# SLC18A1, Chromaffin granule amine transporter, Homo sapiens [P54219]

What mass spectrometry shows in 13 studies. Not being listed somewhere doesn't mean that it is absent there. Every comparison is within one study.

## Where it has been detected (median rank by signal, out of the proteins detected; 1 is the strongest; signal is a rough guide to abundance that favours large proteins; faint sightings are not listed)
- paraganglioma  rank 590 of 3500 (1 study)
- pancreatic β-like cell spheroids  rank 980 of 2400 (1 study)
- adrenal medulla  rank 1200 of 2400 (1 study)
- BE(2)-C cells  rank 4000 of 7400 (1 study)
- adrenal gland  rank 3700 of 6300 (1 study)
- SH-SY5Y cells  rank 4300 of 7900 (4 studies, 2400 to 6400)
- iPSC-derived dopaminergic neurons  rank 5400 of 8800 (1 study)

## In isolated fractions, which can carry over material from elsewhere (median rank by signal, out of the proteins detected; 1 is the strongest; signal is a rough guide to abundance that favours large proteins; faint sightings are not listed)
- NBL-S cells, plasma membrane  rank 400 of 4800 (1 study)
- SK-N-BE(2)-C cells, plasma membrane  rank 580 of 4900 (1 study)
- neuroblastoma xenograft, plasma membrane  rank 830 of 4400 (1 study)
- Kelly cells, plasma membrane  rank 890 of 3400 (1 study)
- NB-EBC1 cells, plasma membrane  rank 1200 of 5000 (1 study)

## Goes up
- human SH-SY5Y neuroblastoma cells; FT671 vs DMSO, undifferentiated: quantified only in Undiff FT671 (n=3)
- human SH-SY5Y neuroblastoma cells; retinoic acid in 10% FBS for 6 days vs undifferentiated: 5.6× (n=3)
- human SH-SY5Y neuroblastoma cells; retinoic acid then retinoic acid plus TPA in 10% FBS for 6 days vs undifferentiated: 1.8× (n=3)
- human SH-SY5Y neuroblastoma cells; retinoic acid in 3% FBS for 6 days vs undifferentiated: 3.8× (n=3)

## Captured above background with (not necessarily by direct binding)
- BioID proximity-labelled proteins from human T-REx HEK293 cells; NS2A BioID vs negative control: 6.7× (n=3)